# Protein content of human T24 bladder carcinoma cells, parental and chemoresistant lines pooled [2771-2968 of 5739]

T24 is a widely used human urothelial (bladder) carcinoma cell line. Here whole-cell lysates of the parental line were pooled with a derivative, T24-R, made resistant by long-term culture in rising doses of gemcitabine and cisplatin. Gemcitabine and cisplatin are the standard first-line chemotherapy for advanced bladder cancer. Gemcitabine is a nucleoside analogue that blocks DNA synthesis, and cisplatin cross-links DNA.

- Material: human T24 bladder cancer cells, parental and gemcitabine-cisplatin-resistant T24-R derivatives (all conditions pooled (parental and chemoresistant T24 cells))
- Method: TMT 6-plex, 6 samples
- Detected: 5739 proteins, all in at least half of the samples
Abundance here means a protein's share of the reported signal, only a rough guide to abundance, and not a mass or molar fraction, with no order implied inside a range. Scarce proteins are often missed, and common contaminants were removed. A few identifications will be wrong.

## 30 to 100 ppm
Golgin subfamily A member 5 (A8KAL2); Medium-chain acyl-CoA ligase ACSF2, mitochondrial (ACSF2); Actin filament-associated protein 1 (AFAP1); AKAP8 protein (AKAP8); Amyloid beta precursor like protein 2 (APLP2); DNA dC->dU-editing enzyme APOBEC-3B (APOBEC3B); Arginine and glutamate-rich protein 1 (ARGLU1); ARHGEF28 (ARHGEF28); AT-rich interactive domain-containing protein 4B (ARID4B); E3 ubiquitin-protein ligase ARIH1 (ARIH1).
Armadillo repeat-containing protein 8 (ARMC8); Tyrosine-protein kinase receptor UFO (AXL); cDNA, FLJ92974, highly similar to Homo sapiens methylmalonic aciduria (cobalamin deficiency) type B(MMAB), mRNA (B2R6J3); cDNA, FLJ93570, highly similar to Homo sapiens phosphoribosyl pyrophosphate synthetase-associated protein 2 (PRPSAP2), mRNA (B2R7R5); cDNA, FLJ94450, highly similar to Homo sapiens cyclin-dependent kinase 9 (CDC2-related kinase) (CDK9), mRNA (B2R9L6); Calpain-2 catalytic subunit (B2RCM3); cDNA FLJ37504 fis, clone BRAWH2017103, highly similar to ATPase WRNIP1 (B3KT25); Glycylpeptide N-tetradecanoyltransferase (B3KT39); cDNA FLJ58182, highly similar to Protein CYR61 (B4DI61); Chitinase domain-containing protein 1 (B4DN31).
cDNA FLJ59756, highly similar to Ras GTPase-activating protein 1 (B4DTX4); Replication termination factor 2 (B4DXL5); RNA helicase (B4DYZ1); cDNA FLJ57860, highly similar to Transmembrane protein 109 (B4E1S3); B-cell receptor-associated protein (BCAP29); Lys-63-specific deubiquitinase BRCC36 (BRCC3); Bromodomain-containing protein 8 (BRD8); Peregrin (BRPF1); Deoxyribonuclease II (C0LQF2); Calcium-binding and coiled-coil domain-containing protein 2 (CALCOCO2).
Calcium/calmodulin-dependent protein kinase I, isoform CRA_a (CAMK1); F-actin-uncapping protein LRRC16A (CARMIL1); Coiled-coil and C2 domain-containing protein 1A (CC2D1A); Coiled-coil domain-containing protein 86 (CCDC86); Threonylcarbamoyladenosine tRNA methylthiotransferase (CDKAL1); CDKN2A-interacting protein (CDKN2AIP); Ceramide transfer protein (CERT1); Polyribonucleotide 5'-hydroxyl-kinase Clp1 (CLP1); Mitochondrial disaggregase (CLPB); CCR4-NOT transcription complex subunit 10 (CNOT10).
Conserved oligomeric Golgi complex subunit 1 (COG1); Cleavage and polyadenylation specificity factor subunit 4 (CPSF4); C-terminal binding protein 1 (CTBP1); C-terminal-binding protein 2 (CTBP2); CTTNBP2 N-terminal-like protein (CTTNBP2NL); Copper homeostasis protein cutC homolog (CUTC); Lipoamide acyltransferase component of branched-chain alpha-keto acid dehydrogenase complex, mitochondrial (DBT); ATP-dependent RNA helicase DDX55 (DDX55); Deoxyribose-phosphate aldolase (DERA); 2-oxoadipate dehydrogenase complex component E1 (DHTKD1).
ATP-dependent RNA helicase DHX33 (DHX33); Disks large homolog 5 (DLG5); DnaJ-like protein subfamily C member 19 isoform 1 (DNAJC19); Dolichol-phosphate mannosyltransferase subunit 1 (DPM1); tRNA-dihydrouridine(47) synthase [NAD(P)(+)]-like (DUS3L); Eukaryotic translation initiation factor 4H (EIF4H); ER membrane protein complex subunit 4 (EMC4); Endonuclease domain-containing 1 protein (ENDOD1); Epsin-1 (EPN1); GTPase Era, mitochondrial (ERAL1).
General transcription and DNA repair factor IIH helicase subunit XPB (ERCC3); Junctional adhesion molecule A (F11R); 2-oxoisovalerate dehydrogenase subunit alpha (F5H5P2); FAST kinase domain-containing protein 5, mitochondrial (FASTKD5); Fibronectin type III domain containing 3A, isoform CRA_b (FNDC3A); Ferritin (FTL); Plasma alpha-L-fucosidase (FUCA2); Geranylgeranyl diphosphate synthase 1, isoform CRA_a (GGPS1); Golgi membrane protein 1 (GOLM1); Putative GTP-binding protein 6 (GTPBP6).
GYG1 protein (GYG1); Histone deacetylase (HDAC1); E3 ubiquitin-protein ligase HECTD3 (HECTD3); Epididymis secretory protein Li 273 (HEL-S-273); Abasic site processing protein HMCES (HMCES); Protein Hook homolog 3 (HOOK3); Inactive hydroxysteroid dehydrogenase-like protein 1 (HSDL1); Antiviral innate immune response effector IFIT1 (IFIT1); Integrator complex subunit 11 (INTS11); KIAA0415 gene product (KIAA0415).
Kinesin-like protein KIF22 (KIF22); Kinesin-like protein KIF3B (KIF3B); DNA/RNA-binding protein KIN17 (KIN); Ragulator complex protein LAMTOR2 (LAMTOR2); VIP36-like protein (LMAN2L); Lysophosphatidylcholine acyltransferase 1 (LPCAT1); Protein LSM12 homolog (LSM12); Leucine zipper transcription factor-like protein 1 (LZTFL1); Mitotic spindle assembly checkpoint protein MAD1 (MAD1L1); Melanoma-associated antigen 1 (MAGEA1).
Magnesium transporter protein 1 (MAGT1); Protein MAK16 homolog (MAK16); Multiple coagulation factor deficiency protein 2 (MCFD2); Mediator of RNA polymerase II transcription subunit 12 (MED12); N(6)-adenosine-methyltransferase catalytic subunit METTL3 (METTL3); [F-actin]-monooxygenase MICAL3 (MICAL3); MOB kinase activator 1B (MOB1B); Maestro heat-like repeat-containing protein family member 1 (MROH1); Small ribosomal subunit protein uS15m (MRPS15); Small ribosomal subunit protein mS31 (MRPS31).
Small ribosomal subunit protein bS6m (MRPS6); Translation initiation factor IF-2, mitochondrial (MTIF2); Phosphatidylinositol-3,5-bisphosphate 3-phosphatase MTMR14 (MTMR14); Metaxin-1 (MTX1); Nuclear cap-binding protein subunit 2 (NCBP2); NADH dehydrogenase [ubiquinone] 1 beta subcomplex subunit 7 (NDUFB7); NADH dehydrogenase [ubiquinone] iron-sulfur protein 4, mitochondrial (NDUFS4); NADH dehydrogenase [ubiquinone] iron-sulfur protein 6, mitochondrial (NDUFS6); Negative elongation factor C/D (NELFCD); Ribosome quality control complex subunit NEMF (NEMF).
H/ACA ribonucleoprotein complex subunit 2 (NHP2); NmrA-like family domain-containing protein 1 (NMRAL1); Nucleolar protein 16 (NOP16); 28S rRNA (cytosine-C(5))-methyltransferase (NSUN5); 5-oxoprolinase (OPLAH); Ubiquitinyl hydrolase 1 (OTUD6B); Mitochondrial inner membrane protein OXA1L (OXA1L); Proteasomal ATPase-associated factor 1 (PAAF1); Epididymis secretory sperm binding protein (PEF1); Phosphorylase b kinase regulatory subunit beta (PHKB).
Phosphatidylinositol 3-kinase regulatory subunit alpha (PIK3R1); PIN2/TERF1-interacting telomerase inhibitor 1 (PINX1); Phosphatidylinositol 4-phosphate 5-kinase type-1 alpha (PIP5K1A); PITH domain-containing protein 1 (PITHD1); Serine/threonine-protein kinase N1 (PKN1); Urokinase plasminogen activator surface receptor (PLAUR); Pleckstrin-2 (PLEK2); Patatin-like phospholipase domain-containing protein 6 (PNPLA6); DNA-directed RNA polymerase II subunit RPB7 (POLR2G); DNA-directed RNA polymerases I, II, and III subunit RPABC3 (POLR2H).
DNA-directed RNA polymerase III subunit RPC3 (POLR3C); Serine/threonine-protein phosphatase PP1-gamma catalytic subunit (PPP1CC); Protein phosphatase 2 (Formerly 2A), regulatory subunit B'', alpha (PPP2R3A); Serine/threonine-protein phosphatase 6 regulatory subunit 1 (PPP6R1); Palmitoyl-protein thioesterase 1 (PPT1); Polyglutamine binding protein 1 isoform 2 (PQBP1); cAMP-dependent protein kinase (PRKACA); Mitochondrial ribonuclease P catalytic subunit (PRORP); Proline and serine-rich protein 2 (PROSER2); Pre-mRNA-splicing factor 38A (PRPF38A).
Phosphoserine phosphatase (PSPH); Tyrosine-protein phosphatase non-receptor type (PTN2); Guanylate binding protein 1 (Q5D1D5); NADH dehydrogenase [ubiquinone] iron-sulfur protein 7, mitochondrial (Q7LD69); Ras-related protein Rab-12 (RAB12); Ras-related protein Rab-22A (RAB22A); RAB5A, member RAS oncogene family, isoform CRA_a (RAB5A); Retinoic acid-induced protein 1 (RAI1); Ran-binding protein 3 (RANBP3); Serine hydrolase RBBP9 (RBBP9).
RNA-binding protein 42 (RBM42); REST corepressor 1 (RCOR1); Protein RER1 (RER1); 60S ribosomal protein L10 (RPL10); Large ribosomal subunit protein uL29 (RPL35); RPLP1 protein (RPLP1); Ribosomal RNA-processing protein 8 (RRP8); RWD domain containing 4A (RWDD4); Protein S100-A16 (S100A16); Serine--tRNA ligase (SARS2).
Secretory carrier-associated membrane protein 3 (SCAMP3); Retinoid-inducible serine carboxypeptidase (SCPEP1); Protein transport protein Sec61 subunit beta (SEC61B); Histone-lysine N-methyltransferase SETD7 (SETD7); SH2 domain-containing protein 4A (SH2D4A); Mitochondrial glutamate carrier 1 (SLC25A22); ADP/ATP translocase (SLC25A6); Solute carrier family 38, member 2, isoform CRA_b (SLC38A2); Survival of motor neuron-related-splicing factor 30 (SMNDC1); Protein-lysine N-trimethyltransferase SMYD5 (SMYD5).
SNARE-associated protein Snapin (SNAPIN); Sorting nexin-27 (SNX27); Signal peptidase complex subunit 3 (SPCS3); S1 RNA-binding domain-containing protein 1 (SRBD1); Signal transducer and activator of transcription (STAT2); Striatin, calmodulin binding protein 3 (STRN3); Syntaxin 3B (STX3); Syntaxin-4 (STX4); Protein SGT1 homolog (SUGT1); Synaptophysin-like protein 1 (SYPL1).
Nucleolysin TIAR (TIAL1); Fructose-2,6-bisphosphatase TIGAR (TIGAR); Tight junction-associated protein 1 (TJAP1); Protein TMED8 (TMED8); Transmembrane protein 192 (TMEM192); TOX high mobility group box family member 4 (TOX4); Trafficking protein particle complex subunit 3 (TRAPPC3); Tripartite motif-containing 32, isoform CRA_a (TRIM32); Activating signal cointegrator 1 (TRIP4); tRNA (uracil-5-)-methyltransferase homolog A (TRMT2A).
Ubiquitin-like modifier-activating enzyme 5 (UBA5); Ubiquitin-like protein 4A (UBL4A); Ubiquitin-like protein 5 (UBL5); WD repeat-containing protein 55 (WDR55); Exportin-6 (XPO6); Zinc finger CCCH domain-containing protein 4 (ZC3H4); Protein ZNRD2 (ZNRD2); ZW10 interactor, isoform CRA_b (ZWINT).